# RhoGAP15B – Rho GTPase activating protein at 15B, isoform B in Drosophila melanogaster

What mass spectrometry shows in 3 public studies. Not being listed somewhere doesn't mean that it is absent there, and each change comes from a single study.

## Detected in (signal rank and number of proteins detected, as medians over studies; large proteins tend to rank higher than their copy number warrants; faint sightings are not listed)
• S2R+ cells — no. 1500 of 4200 (1 study)
• prepupa — no. 2000 of 6900 (1 study)
• larva — no. 2300 of 5000 (1 study)

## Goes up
• dissected guts of adult female Drosophila melanogaster | P. entomophila infection (16 h) vs uninfected | 1.9x (n=5)